== RNA-binding Ras-GAP SH3 binding protein (G3BP) in Triticum aestivum [G4XMW0] ==

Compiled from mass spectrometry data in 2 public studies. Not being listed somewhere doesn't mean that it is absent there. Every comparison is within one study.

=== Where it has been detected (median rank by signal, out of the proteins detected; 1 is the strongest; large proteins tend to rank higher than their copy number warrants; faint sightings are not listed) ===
wheat flour; rank 1200 of 1900 (1 study)
sourdough (microbial community with Triticum aestivum); rank 1700 of 2500 (1 study)
root; rank 2800 of 6100 (1 study)